# DET2 Steroid 5-alpha-reductase DET2, Arabidopsis thaliana [Q38944]

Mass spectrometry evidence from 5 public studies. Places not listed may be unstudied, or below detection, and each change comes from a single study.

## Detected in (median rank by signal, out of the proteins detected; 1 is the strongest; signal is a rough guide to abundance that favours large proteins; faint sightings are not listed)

- seed  #3200 of 7800 (1 study)
- root  #3400 of 7800 (2 studies, 2400 to 4300)
- whole plant  #4800 of 10000 (1 study)

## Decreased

- nitrogen starvation vs control with nitrogen, in atg7 knockout [Arabidopsis thaliana plants]: 1.9x (n=4)